**si:ch1073-205c8.4 – NEDD8-conjugating enzyme UBC12, Danio rerio**

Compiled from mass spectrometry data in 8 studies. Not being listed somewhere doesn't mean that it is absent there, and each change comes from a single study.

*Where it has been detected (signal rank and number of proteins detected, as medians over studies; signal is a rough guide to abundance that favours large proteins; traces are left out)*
  PAC2 cells  no. 670 of 6400 (1 study)
  larva  no. 1500 of 6000 (1 study)
  eye  no. 1100 of 2700 (1 study)
  embryo  no. 1100 of 2700 (2 studies, 890 to 1400)
  endothelial cells  no. 1000 of 2000 (1 study)
  larval trunk  no. 1900 of 5700 (1 study)
  liver  no. 1900 of 5200 (1 study)